**Mrps21 (Mitochondrial ribosomal protein S21), Rattus norvegicus**

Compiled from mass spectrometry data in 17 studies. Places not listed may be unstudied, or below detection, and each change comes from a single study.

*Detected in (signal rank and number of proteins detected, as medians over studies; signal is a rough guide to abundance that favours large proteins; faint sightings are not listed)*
* kidney tubules — #1100 of 5900 (1 study)
* glomerulus — #1600 of 6200 (1 study)
* left ventricle — #2000 of 5400 (1 study)
* INS-1E cells — #2800 of 10000 (1 study)
* heart left ventricle — #1700 of 3900 (1 study)
* right ventricle — #2300 of 5300 (1 study)
* kidney — #2900 of 7300 (3 studies, 1800 to 5400)
* atrial cardiomyocytes — #2300 of 4400 (1 study)
* heart — #2400 of 4500 (4 studies, 1700 to 2600)
* skeletal muscle — #2100 of 3400 (1 study)
* testis — #3000 of 5600 (1 study)
* right atrium — #3100 of 5700 (1 study)
* cardiomyocytes — #2700 of 4000 (1 study)
* primitive heart tube — #3900 of 7100 (1 study)
* cultured neuronal cells — #3800 of 6300 (1 study)
* heart primordium — #4100 of 7200 (1 study)
* left atrium — #3600 of 5600 (1 study)
* neurointermediate lobe of pituitary — #4500 of 6800 (1 study)
* bone marrow mesenchymal stromal cells — #5000 of 7300 (1 study)

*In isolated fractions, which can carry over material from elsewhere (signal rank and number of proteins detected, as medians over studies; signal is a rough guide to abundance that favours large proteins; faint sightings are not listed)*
* INS-1E cells, membranes — #1200 of 9300 (1 study)

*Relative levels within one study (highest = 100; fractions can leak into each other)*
* left ventricle 100, right ventricle 64, right atrium 33, left atrium 24
* kidney 100, skeletal muscle 84, testis 43, lung 20
* fractions of INS-1E cells: membranes 100, whole 32, nucleus 26

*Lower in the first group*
* neonatal rat ventricular myocytes in culture; Tbx18 transduction vs GFP transduction: 1.4x (n=5)

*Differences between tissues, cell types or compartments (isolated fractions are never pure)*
* Rattus norvegicus INS-1E cells; membrane fraction vs total lysate: 2.3x higher (n=3)
* Rattus norvegicus; tubules vs glomeruli, after ex vivo perifusion: 2.1x higher (n=3)
* heart tissue of rats; left atrium vs left ventricle: 4.2x lower (n=3)
* Rattus norvegicus; lung vs kidney: 5.4x lower (n=4)
* heart tissue of rats; right atrium vs right ventricle: 1.9x lower (n=3)
* Rattus norvegicus; testis vs kidney: 2.2x lower (n=4)